Title: Mus musculus Bicd1 Protein bicaudal D homolog 1

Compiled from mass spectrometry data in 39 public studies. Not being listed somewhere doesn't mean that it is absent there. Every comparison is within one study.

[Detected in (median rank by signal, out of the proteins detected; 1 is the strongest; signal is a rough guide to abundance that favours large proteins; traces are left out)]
• small intestine; no. 340 of 6900 (1 study)
• MIN6 cells; no. 1600 of 8300 (1 study)
• gonadal adipose tissue; no. 1900 of 6400 (1 study)
• subcutaneous white adipose tissue; no. 2000 of 6100 (1 study)
• peripheral nerve; no. 1700 of 2900 (1 study)
• cortical neurons; no. 2900 of 8600 (1 study)
• B16-F10 cells; no. 2700 of 7400 (1 study)
• astrocytes; no. 2700 of 6200 (1 study)
• lung tumor; no. 2700 of 5500 (1 study)
• MEF cells; no. 2700 of 5100 (1 study)
• kidney; no. 2900 of 5500 (4 studies, 2100 to 5900)
• brain; no. 3700 of 8400 (4 studies, 3600 to 4500)
• sciatic nerve; no. 2800 of 4500 (3 studies, 1300 to 3700)
• NIH-3T3 cells; no. 3200 of 5700 (1 study)
• retina; no. 3700 of 7300 (1 study)
• hippocampus; no. 3700 of 7500 (2 studies, 3700 to 3800)
• lung; no. 3900 of 7900 (2 studies, 3100 to 4700)
• CLU177 cells; no. 2800 of 4100 (1 study)
• cultured hippocampal neurons; no. 3000 of 4400 (1 study)
• striatum; no. 4100 of 7700 (2 studies, 3600 to 4600)
• B16 cells; no. 3800 of 5600 (1 study)
• ML-1 cells; no. 4200 of 7000 (1 study)
• thalamus; no. 4900 of 8800 (1 study)
• lung fibroblasts; no. 4400 of 7100 (1 study)
• pancreas; no. 4700 of 7900 (1 study)
• cerebellum; no. 4400 of 6800 (2 studies, 4300 to 4400)
• cerebral cortex; no. 5000 of 8600 (1 study)
• primary neurons; no. 5400 of 9200 (1 study)
• stomach; no. 4800 of 7100 (1 study)
• spinal cord stem cell cultures; no. 5000 of 7700 (1 study)

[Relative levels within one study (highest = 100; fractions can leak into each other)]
• liver 100, heart 28, gonadal adipose tissue 20, subcutaneous white adipose tissue 18, down to large intestine 3

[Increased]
• 48 h of epiblast-like cell induction vs untreated — mouse embryonic stem cells (E14TG2a) differentiated towards epiblast-like cells — 2.3-fold (n=4)
• 72 h of epiblast-like cell induction vs untreated — mouse embryonic stem cells (E14TG2a) differentiated towards epiblast-like cells — 2.2-fold (n=4)
• Lsd1 knockout vs wild type — mouse CCE embryonic stem cells — 1.5-fold (n=4)

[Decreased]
• smooth muscle Srf knockout vs Cre-negative control — whole aorta of Srf-floxed mice treated with tamoxifen — 1.8-fold (n=6)
• wild-type LSD1 rescue vs Lsd1 knockout — mouse CCE embryonic stem cells — 1.4-fold (n=4)
• Slc6a6 (TauT) knockout vs wild type — Lin-negative leukemia stem cells sorted from spleens of leukemic mice — 1.8-fold (n=5)
• bleomycin (21 days) vs PBS, in wild type — lung of adult C57BL/6J mice — 1.9-fold (n=3)
• 32 °C vs 37 °C, both in 350 mOsm/l medium — quiescent primary lung fibroblasts from mice, grown to confluence in culture — 1.3-fold (n=2)
• osmotic stress (sucrose 450 mosm/L, 24 h) vs control medium, both Bpgm knockdown — mouse embryonic fibroblast (MEF) cells — 2.4-fold (n=5)

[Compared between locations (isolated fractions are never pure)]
• liver vs brain — Mus musculus — 1.5-fold lower (n=2)

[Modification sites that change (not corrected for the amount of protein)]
• S593 phosphorylation (Q8BR07): pilocarpine-induced status epilepticus vs mock treatment, both 4 h after, diazepam given to both — hippocampus of adult male C57BL/6N mice — 1.4-fold lower (n=4)